# Os07g0604500, Os07g0604500 protein, Oryza sativa [A0A0N7KNU0]

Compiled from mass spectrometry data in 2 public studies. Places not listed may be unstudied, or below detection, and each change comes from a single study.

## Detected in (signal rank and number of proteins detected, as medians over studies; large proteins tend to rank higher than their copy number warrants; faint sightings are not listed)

leaf  #3800 of 9100 (2 studies, 1700 to 6000)
seed  #4000 of 6000 (1 study)

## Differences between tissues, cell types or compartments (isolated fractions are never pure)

seed vs leaf — Oryza sativa — 3.8× lower (n=3)